# Ovis aries PYGL Glycogen phosphorylase, liver form

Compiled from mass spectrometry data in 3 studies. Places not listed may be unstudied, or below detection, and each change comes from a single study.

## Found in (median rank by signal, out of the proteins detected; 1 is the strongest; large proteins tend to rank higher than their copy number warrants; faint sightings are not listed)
liver | no. 61 of 3400 (1 study)
lymphatic muscle cells | no. 180 of 770 (1 study)

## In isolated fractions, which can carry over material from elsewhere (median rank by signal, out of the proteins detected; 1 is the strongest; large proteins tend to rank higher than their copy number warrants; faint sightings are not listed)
amniotic epithelial cells, microvesicle-depleted culture medium | no. 240 of 2100 (1 study)
amniotic epithelial cells, culture medium | no. 330 of 2400 (1 study)